# Radial spoke head 1 homolog (Rsph1), Mus musculus [Q8VIG3]

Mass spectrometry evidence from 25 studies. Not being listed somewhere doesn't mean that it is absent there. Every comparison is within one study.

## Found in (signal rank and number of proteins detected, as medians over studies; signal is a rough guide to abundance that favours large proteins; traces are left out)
- round spermatids	no. 72 of 6100 (2 studies, 47 to 98)
- testis	no. 130 of 5200 (9 studies, middle half 84 to 520)
- sperm	no. 540 of 4600 (2 studies, 420 to 660)
- brain endothelial cells	no. 1700 of 7200 (1 study)
- forebrain	no. 2300 of 7600 (1 study)
- alveolar type 2 cells	no. 1800 of 3700 (1 study)
- lung	no. 3800 of 7100 (4 studies, 1700 to 4800)
- astrocytes	no. 4200 of 6800 (2 studies, 4100 to 4300)

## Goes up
- zygotene vs leptotene spermatocytes, in sorted male germ cells from mouse testis: 2.5x (n=3)
- early pachytene vs zygotene spermatocytes, in sorted male germ cells from mouse testis: 7.2x (n=3)

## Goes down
- Tmem232 knockout vs wild type, in sperm from the cauda epididymis of 8-week-old male mice: 2.1x (n=3)
- human aromatase overexpression (AROM+) vs wild type, in testis of 11-month-old male mice: 3.4x (n=3)
- NHWD870 (4 mg/kg, 3 weeks) vs untreated, in testis of six-week-old male C57 mice: 1.3x (n=3)

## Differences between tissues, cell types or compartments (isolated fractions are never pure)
- lung vs liver, ZT7, in Mus musculus nuclear extract: quantified only in Lung ZT7 (n=3)